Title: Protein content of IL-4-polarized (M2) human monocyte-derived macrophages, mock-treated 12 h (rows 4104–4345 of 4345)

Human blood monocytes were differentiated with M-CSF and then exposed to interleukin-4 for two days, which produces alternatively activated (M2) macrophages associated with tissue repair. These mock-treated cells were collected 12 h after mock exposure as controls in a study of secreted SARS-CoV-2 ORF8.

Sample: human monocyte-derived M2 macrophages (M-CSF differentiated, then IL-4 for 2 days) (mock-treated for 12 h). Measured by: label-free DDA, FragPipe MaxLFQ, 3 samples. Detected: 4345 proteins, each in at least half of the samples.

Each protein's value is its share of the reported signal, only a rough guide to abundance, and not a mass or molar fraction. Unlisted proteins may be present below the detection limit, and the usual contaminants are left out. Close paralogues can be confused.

symbol	accession	protein	abundance (ppm)	seen in
RCC1L	Q96I51	RCC1-like G exchanging factor-like protein	7.4	2/3
OCRL	Q01968	Inositol polyphosphate 5-phosphatase OCRL	7.4	3/3
LMBRD2	Q68DH5	G-protein coupled receptor-associated protein LMBRD2	7.4	2/3
JMJD6	Q6NYC1	Bifunctional arginine demethylase and lysyl-hydroxylase JMJD6	7.4	3/3
SLC8A1	P32418	Sodium/calcium exchanger 1	7.4	2/3
RILP	Q96NA2	Rab-interacting lysosomal protein	7.4	3/3
RALBP1	Q15311	RalA-binding protein 1	7.3	3/3
TBC1D24	Q9ULP9	TBC1 domain family member 24	7.3	3/3
ERC1	Q8IUD2	ELKS/Rab6-interacting/CAST family member 1	7.3	3/3
C9orf72	Q96LT7	Guanine nucleotide exchange factor C9orf72	7.3	2/3
ATM	Q13315	Serine-protein kinase ATM	7.3	3/3
MAP3K2	Q9Y2U5	Mitogen-activated protein kinase kinase kinase 2	7.2	3/3
SIGLEC5	O15389	Sialic acid-binding Ig-like lectin 5	7.2	3/3
RIPOR1	Q6ZS17	Rho family-interacting cell polarization regulator 1	7.2	3/3
TECPR1	Q7Z6L1	Tectonin beta-propeller repeat-containing protein 1	7.2	2/3
RASA1	P20936	Ras GTPase-activating protein 1	7.2	3/3
UBL5	Q9BZL1	Ubiquitin-like protein 5	7.2	2/3
NOP14	P78316	Nucleolar protein 14	7.2	2/3
TFIP11	Q9UBB9	Tuftelin-interacting protein 11	7.2	3/3
RBM42	Q9BTD8	RNA-binding protein 42	7.2	2/3
BCS1L	Q9Y276	Mitochondrial chaperone BCS1	7.2	3/3
NKRF	O15226	NF-kappa-B-repressing factor	7.2	3/3
TBC1D2B	Q9UPU7	TBC1 domain family member 2B	7.2	2/3
NCR3LG1	Q68D85	Natural cytotoxicity triggering receptor 3 ligand 1	7.2	2/3
EPG5	Q9HCE0	Ectopic P granules protein 5 homolog	7.2	3/3
CDA	P32320	Cytidine deaminase	7.2	3/3
SLC30A1	Q9Y6M5	Proton-coupled zinc antiporter SLC30A1	7.2	2/3
NKAP	Q8N5F7	NF-kappa-B-activating protein	7.1	3/3
ABHD2	P08910	Monoacylglycerol lipase ABHD2	7.1	2/3
TP53I3	Q53FA7	Quinone oxidoreductase PIG3	7.1	2/3
DCAF8	Q5TAQ9	DDB1- and CUL4-associated factor 8	7.1	2/3
B3GNT2	Q9NY97	N-acetyllactosaminide beta-1,3-N-acetylglucosaminyltransferase 2	7.1	2/3
MAN2C1	Q9NTJ4	Alpha-mannosidase 2C1	7.1	3/3
RDH13	Q8NBN7	Retinol dehydrogenase 13	7.1	3/3
MRPL15	Q9P015	Large ribosomal subunit protein uL15m	7.1	3/3
NECTIN4	Q96NY8	Nectin-4	7.1	3/3
STAT5B	P51692	Signal transducer and activator of transcription 5B	7.1	2/3
MAD1L1	Q9Y6D9	Mitotic spindle assembly checkpoint protein MAD1	7.1	3/3
C9orf78	Q9NZ63	Splicing factor C9orf78	7	3/3
SLC25A35	Q3KQZ1	Solute carrier family 25 member 35	7	3/3
LILRB5	O75023	Leukocyte immunoglobulin-like receptor subfamily B member 5	7	3/3
EIF1AD	Q8N9N8	Probable RNA-binding protein EIF1AD	7	2/3
EXOC6B	Q9Y2D4	Exocyst complex component 6B	7	3/3
SLC49A4	Q96SL1	Solute carrier family 49 member 4	7	2/3
AATF	Q9NY61	Protein AATF	7	2/3
XPOT	O43592	Exportin-T	7	2/3
EXOSC8	Q96B26	Exosome complex component RRP43	6.9	2/3
DHTKD1	Q96HY7	2-oxoadipate dehydrogenase complex component E1	6.9	3/3
HPS1	Q92902	BLOC-3 complex member HPS1	6.9	3/3
PPIL4	Q8WUA2	Peptidyl-prolyl cis-trans isomerase-like 4	6.9	3/3
PI4K2B	Q8TCG2	Phosphatidylinositol 4-kinase type 2-beta	6.9	3/3
FNTB	P49356	Protein farnesyltransferase subunit beta	6.8	3/3
PDE8A	O60658	High affinity cAMP-specific and IBMX-insensitive 3',5'-cyclic phosphodiesterase 8A	6.8	3/3
RASAL2	Q9UJF2	Ras GTPase-activating protein nGAP	6.8	3/3
STK3	Q13188	Serine/threonine-protein kinase 3	6.8	2/3
EXOSC9	Q06265	Exosome complex component RRP45	6.8	2/3
MYCBP2	O75592	E3 ubiquitin-protein ligase MYCBP2	6.8	3/3
MVD	P53602	Diphosphomevalonate decarboxylase	6.8	2/3
AKAP11	Q9UKA4	A-kinase anchor protein 11	6.7	3/3
AGO1	Q9UL18	Protein argonaute-1	6.7	3/3
C11orf68	Q9H3H3	UPF0696 protein C11orf68	6.7	3/3
SUPV3L1	Q8IYB8	ATP-dependent RNA helicase SUPV3L1, mitochondrial	6.7	3/3
GAB2	Q9UQC2	GRB2-associated-binding protein 2	6.7	2/3
EXOSC1	Q9Y3B2	Exosome complex component CSL4	6.7	2/3
SFSWAP	Q12872	Splicing factor, suppressor of white-apricot homolog	6.7	3/3
MCMBP	Q9BTE3	Mini-chromosome maintenance complex-binding protein	6.7	3/3
RMND5A	Q9H871	E3 ubiquitin-protein transferase RMND5A	6.7	2/3
SEC22A	Q96IW7	Vesicle-trafficking protein SEC22a	6.6	2/3
AARS2	Q5JTZ9	Alanine--tRNA ligase, mitochondrial	6.6	3/3
FOLR2	P14207	Folate receptor beta	6.6	3/3
TRIM32	Q13049	E3 ubiquitin-protein ligase TRIM32	6.6	2/3
VPS37A	Q8NEZ2	Vacuolar protein sorting-associated protein 37A	6.6	2/3
GIMAP2	Q9UG22	GTPase IMAP family member 2	6.6	3/3
UPF2	Q9HAU5	Regulator of nonsense transcripts 2	6.6	3/3
RBM19	Q9Y4C8	Probable RNA-binding protein 19	6.6	3/3
DCTD	P32321	Deoxycytidylate deaminase	6.6	2/3
PRCC	Q92733	Proline-rich protein PRCC	6.6	3/3
CNEP1R1	Q8N9A8	Nuclear envelope phosphatase-regulatory subunit 1	6.5	2/3
SLC9A7	Q96T83	Sodium/hydrogen exchanger 7	6.5	3/3
FBXL20	Q96IG2	F-box/LRR-repeat protein 20	6.5	3/3
ESF1	Q9H501	ESF1 homolog	6.5	2/3
TMEM263	Q8WUH6	Transmembrane protein 263	6.5	2/3
DNAJB2	P25686	DnaJ homolog subfamily B member 2	6.5	3/3
DDX56	Q9NY93	Probable ATP-dependent RNA helicase DDX56	6.4	3/3
LY96	Q9Y6Y9	Lymphocyte antigen 96	6.4	3/3
FBXO6	Q9NRD1	F-box only protein 6	6.4	2/3
MRPL21	Q7Z2W9	Large ribosomal subunit protein bL21m	6.4	2/3
RAPGEF1	Q13905	Rap guanine nucleotide exchange factor 1	6.4	2/3
RNF113A	O15541	E3 ubiquitin-protein ligase RNF113A	6.4	2/3
CYGB	Q8WWM9	Cytoglobin	6.3	2/3
LYRM7	Q5U5X0	Complex III assembly factor LYRM7	6.3	2/3
XRN1	Q8IZH2	5'-3' exoribonuclease 1	6.3	3/3
DIMT1	Q9UNQ2	Dimethyladenosine transferase	6.3	3/3
PAK1IP1	Q9NWT1	p21-activated protein kinase-interacting protein 1	6.3	2/3
PSME4	Q14997	Proteasome activator complex subunit 4	6.3	2/3
UBR2	Q8IWV8	E3 ubiquitin-protein ligase UBR2	6.2	2/3
NOL11	Q9H8H0	Nucleolar protein 11	6.2	2/3
GPR183	P32249	G-protein coupled receptor 183	6.2	2/3
KLHL6	Q8WZ60	Kelch-like protein 6	6.2	2/3
C1orf174	Q8IYL3	UPF0688 protein C1orf174	6.2	3/3
TERF2	Q15554	Telomeric repeat-binding factor 2	6.2	3/3
GPD1	P21695	Glycerol-3-phosphate dehydrogenase [NAD(+)], cytoplasmic	6.1	2/3
ALDH1L2	Q3SY69	Mitochondrial 10-formyltetrahydrofolate dehydrogenase	6.1	2/3
NOC4L	Q9BVI4	Nucleolar complex protein 4 homolog	6.1	2/3
PIP4K2B	P78356	Phosphatidylinositol 5-phosphate 4-kinase type-2 beta	6.1	2/3
MSH2	P43246	DNA mismatch repair protein Msh2	6.1	2/3
ADNP	Q9H2P0	Activity-dependent neuroprotector homeobox protein	6	2/3
GFM2	Q969S9	Ribosome-releasing factor 2, mitochondrial	6	3/3
CHAMP1	Q96JM3	Chromosome alignment-maintaining phosphoprotein 1	6	3/3
CASP8	Q14790	Caspase-8	5.9	2/3
NOP9	Q86U38	Nucleolar protein 9	5.9	3/3
PADI2	Q9Y2J8	Protein-arginine deiminase type-2	5.9	2/3
GALK2	Q01415	N-acetylgalactosamine kinase	5.9	2/3
ACOT4	Q8N9L9	Peroxisomal succinyl-coenzyme A thioesterase	5.9	2/3
RTN4IP1	Q8WWV3	NAD(P)H oxidoreductase RTN4IP1, mitochondrial	5.9	2/3
DHX16	O60231	Pre-mRNA-splicing factor ATP-dependent RNA helicase DHX16	5.9	3/3
RAF1	P04049	RAF proto-oncogene serine/threonine-protein kinase	5.9	2/3
LIG4	P49917	DNA ligase 4	5.8	3/3
PFDN5	Q99471	Prefoldin subunit 5	5.8	3/3
ATG12	O94817	Ubiquitin-like protein ATG12	5.8	2/3
RAVER1	Q8IY67	Ribonucleoprotein PTB-binding 1	5.8	2/3
GGCX	P38435	Vitamin K-dependent gamma-carboxylase	5.8	2/3
COMTD1	Q86VU5	Catechol O-methyltransferase domain-containing protein 1	5.7	3/3
MRPL30	Q8TCC3	Large ribosomal subunit protein uL30m	5.7	2/3
UNK	Q9C0B0	RING finger protein unkempt homolog	5.7	2/3
MUL1	Q969V5	Mitochondrial ubiquitin ligase activator of NFKB 1	5.7	2/3
IRF8	Q02556	Interferon regulatory factor 8	5.7	2/3
PPIL1	Q9Y3C6	Peptidyl-prolyl cis-trans isomerase-like 1	5.7	2/3
HEXIM1	O94992	Protein HEXIM1	5.7	2/3
NTMT1	Q9BV86	N-terminal Xaa-Pro-Lys N-methyltransferase 1	5.7	3/3
FAM20C	Q8IXL6	Extracellular serine/threonine protein kinase FAM20C	5.7	2/3
MRPL43	Q8N983	Large ribosomal subunit protein mL43	5.7	2/3
GPR89A	B7ZAQ6	Golgi pH regulator A	5.7	2/3
TMA16	Q96EY4	Translation machinery-associated protein 16	5.6	3/3
NGDN	Q8NEJ9	Neuroguidin	5.5	2/3
GNE	Q9Y223	Bifunctional UDP-N-acetylglucosamine 2-epimerase/N-acetylmannosamine kinase	5.5	3/3
RRP7A	Q9Y3A4	Ribosomal RNA-processing protein 7 homolog A	5.5	2/3
QRSL1	Q9H0R6	Glutamyl-tRNA(Gln) amidotransferase subunit A, mitochondrial	5.5	2/3
MEGF9	Q9H1U4	Multiple epidermal growth factor-like domains protein 9	5.5	3/3
NELFB	Q8WX92	Negative elongation factor B	5.4	2/3
FAM118B	Q9BPY3	Protein FAM118B	5.4	2/3
SEL1L3	Q68CR1	Protein sel-1 homolog 3	5.4	3/3
TRIM38	O00635	E3 ubiquitin-protein ligase TRIM38	5.4	3/3
NUDT4B	A0A024RBG1	Diphosphoinositol polyphosphate phosphohydrolase NUDT4B	5.4	2/3
TMEM65	Q6PI78	Transmembrane protein 65	5.4	3/3
GALT	P07902	Galactose-1-phosphate uridylyltransferase	5.4	2/3
B4GALT4	O60513	Beta-1,4-galactosyltransferase 4	5.4	2/3
RELCH	Q9P260	RAB11-binding protein RELCH	5.4	2/3
DMAC2L	Q99766	ATP synthase subunit s, mitochondrial	5.4	3/3
POLR2G	P62487	DNA-directed RNA polymerase II subunit RPB7	5.4	2/3
NUDT2	P50583	Bis(5'-nucleosyl)-tetraphosphatase [asymmetrical]	5.3	2/3
PPP1R37	O75864	Protein phosphatase 1 regulatory subunit 37	5.3	2/3
ALKBH7	Q9BT30	Alpha-ketoglutarate-dependent dioxygenase alkB homolog 7, mitochondrial	5.2	3/3
AQR	O60306	RNA helicase aquarius	5.2	2/3
TRPM4	Q8TD43	Transient receptor potential cation channel subfamily M member 4	5.2	2/3
BLTP2	Q14667	Bridge-like lipid transfer protein family member 2	5.2	3/3
GATC	O43716	Glutamyl-tRNA(Gln) amidotransferase subunit C, mitochondrial	5.2	2/3
RPS6KA4	O75676	Ribosomal protein S6 kinase alpha-4	5.2	2/3
PACS2	Q86VP3	Phosphofurin acidic cluster sorting protein 2	5.2	2/3
KLC4	Q9NSK0	Kinesin light chain 4	5.2	2/3
PWP2	Q15269	Periodic tryptophan protein 2 homolog	5.2	2/3
RXRB	P28702	Retinoic acid receptor RXR-beta	5.1	3/3
FAM234A	Q9H0X4	Protein FAM234A	5	2/3
GP9	P14770	Platelet glycoprotein IX	5	2/3
AVEN	Q9NQS1	Cell death regulator Aven	5	2/3
FAM20B	O75063	Glycosaminoglycan xylosylkinase	4.9	3/3
KIDINS220	Q9ULH0	Kinase D-interacting substrate of 220 kDa	4.9	3/3
UVRAG	Q9P2Y5	UV radiation resistance-associated gene protein	4.9	2/3
COX11	Q9Y6N1	Cytochrome c oxidase assembly protein COX11, mitochondrial	4.9	2/3
ZC3H7B	Q9UGR2	Zinc finger CCCH domain-containing protein 7B	4.8	2/3
MRPS10	P82664	Small ribosomal subunit protein uS10m	4.8	2/3
ZFYVE1	Q9HBF4	Zinc finger FYVE domain-containing protein 1	4.8	2/3
MMP19	Q99542	Matrix metalloproteinase-19	4.7	3/3
PIK3R5	Q8WYR1	Phosphoinositide 3-kinase regulatory subunit 5	4.7	2/3
RCL1	Q9Y2P8	RNA 3'-terminal phosphate cyclase-like protein	4.7	2/3
UTP11	Q9Y3A2	Probable U3 small nucleolar RNA-associated protein 11	4.6	2/3
CDK12	Q9NYV4	Cyclin-dependent kinase 12	4.6	2/3
TBC1D10A	Q9BXI6	TBC1 domain family member 10A	4.6	2/3
VPS8	Q8N3P4	Vacuolar protein sorting-associated protein 8 homolog	4.5	2/3
GPR180	Q86V85	Integral membrane protein GPR180	4.5	2/3
NACC1	Q96RE7	Nucleus accumbens-associated protein 1	4.5	2/3
GTPBP2	Q9BX10	GTP-binding protein 2	4.5	3/3
CTPS2	Q9NRF8	CTP synthase 2	4.5	3/3
FYTTD1	Q96QD9	UAP56-interacting factor	4.5	2/3
ZDHHC7	Q9NXF8	Palmitoyltransferase ZDHHC7	4.4	2/3
NDUFAF7	Q7L592	Protein arginine methyltransferase NDUFAF7, mitochondrial	4.4	3/3
TTC38	Q5R3I4	Tetratricopeptide repeat protein 38	4.4	2/3
FHL1	Q13642	Four and a half LIM domains protein 1	4.3	3/3
MAEA	Q7L5Y9	E3 ubiquitin-protein transferase MAEA	4.3	2/3
SNRNP27	Q8WVK2	U4/U6.U5 small nuclear ribonucleoprotein 27 kDa protein	4.3	2/3
DHPS	P49366	Deoxyhypusine synthase	4.3	2/3
MRPS15	P82914	Small ribosomal subunit protein uS15m	4.3	2/3
XXYLT1	Q8NBI6	Xyloside xylosyltransferase 1	4.3	2/3
PHYKPL	Q8IUZ5	5-phosphohydroxy-L-lysine phospho-lyase	4.3	2/3
L2HGDH	Q9H9P8	L-2-hydroxyglutarate dehydrogenase, mitochondrial	4.2	2/3
CMTR1	Q8N1G2	Cap-specific mRNA (nucleoside-2'-O-)-methyltransferase 1	4.1	3/3
ZBED1	O96006	E3 SUMO-protein ligase ZBED1	4.1	2/3
CHCHD2	Q9Y6H1	Coiled-coil-helix-coiled-coil-helix domain-containing protein 2	4.1	2/3
MRPL23	Q16540	Large ribosomal subunit protein uL23m	4	3/3
ARHGAP12	Q8IWW6	Rho GTPase-activating protein 12	4	3/3
ATPAF1	Q5TC12	ATP synthase mitochondrial F1 complex assembly factor 1	4	2/3
BAG2	O95816	BAG family molecular chaperone regulator 2	4	2/3
NF2	P35240	Merlin	4	3/3
MACO1	Q8N5G2	Macoilin	4	3/3
SLC16A7	O60669	Monocarboxylate transporter 2	3.9	2/3
RNF31	Q96EP0	E3 ubiquitin-protein ligase RNF31	3.9	3/3
B4GALT7	Q9UBV7	Beta-1,4-galactosyltransferase 7	3.9	2/3
TRIM26	Q12899	Tripartite motif-containing protein 26	3.8	2/3
INTS13	Q9NVM9	Integrator complex subunit 13	3.8	2/3
CEP131	Q9UPN4	Centrosomal protein of 131 kDa	3.7	2/3
RASAL3	Q86YV0	RAS protein activator like-3	3.7	2/3
SH3BP5	O60239	SH3 domain-binding protein 5	3.7	2/3
MTMR9	Q96QG7	Myotubularin-related protein 9	3.7	2/3
HGH1	Q9BTY7	Protein HGH1 homolog	3.6	2/3
ENTPD5	O75356	Nucleoside diphosphate phosphatase ENTPD5	3.6	2/3
TMEM175	Q9BSA9	Endosomal/lysosomal proton channel TMEM175	3.6	2/3
PRAG1	Q86YV5	Inactive tyrosine-protein kinase PRAG1	3.6	2/3
RPTOR	Q8N122	Regulatory-associated protein of mTOR	3.6	2/3
SELENOO	Q9BVL4	Protein adenylyltransferase SelO, mitochondrial	3.5	2/3
TUBB1	Q9H4B7	Tubulin beta-1 chain	3.5	2/3
TANK	Q92844	TRAF family member-associated NF-kappa-B activator	3.4	2/3
NCKIPSD	Q9NZQ3	NCK-interacting protein with SH3 domain	3.4	2/3
WDR20	Q8TBZ3	WD repeat-containing protein 20	3.4	2/3
NCBP3	Q53F19	Nuclear cap-binding protein subunit 3	3.4	2/3
PNPLA8	Q9NP80	Calcium-independent phospholipase A2-gamma	3.4	2/3
LPCAT4	Q643R3	Lysophospholipid acyltransferase LPCAT4	3.4	2/3
PRPF39	Q86UA1	Pre-mRNA-processing factor 39	3.3	2/3
LRP10	Q7Z4F1	Low-density lipoprotein receptor-related protein 10	3.1	2/3
FCHO1	O14526	F-BAR domain only protein 1	3.1	2/3
CHD8	Q9HCK8	Chromodomain-helicase-DNA-binding protein 8	3	2/3
PCYT2	Q99447	Ethanolamine-phosphate cytidylyltransferase	3	2/3
DUSP23	Q9BVJ7	Dual specificity protein phosphatase 23	2.9	2/3
TGFBR2	P37173	TGF-beta receptor type-2	2.9	2/3
SCAF8	Q9UPN6	SR-related and CTD-associated factor 8	2.9	2/3
THUMPD3	Q9BV44	tRNA (guanine(6)-N(2))-methyltransferase THUMP3	2.8	2/3
STAB1	Q9NY15	Stabilin-1	2.7	2/3
UBL4A	P11441	Ubiquitin-like protein 4A	2.6	2/3
CSF1	P09603	Macrophage colony-stimulating factor 1	2.6	2/3
DDX10	Q13206	Probable ATP-dependent RNA helicase DDX10	2.5	2/3
HPS5	Q9UPZ3	BLOC-2 complex member HPS5	2.4	2/3
GASK1B	Q6UWH4	Golgi-associated kinase 1B	2.4	2/3
TIMM13	Q9Y5L4	Mitochondrial import inner membrane translocase subunit Tim13	2.2	2/3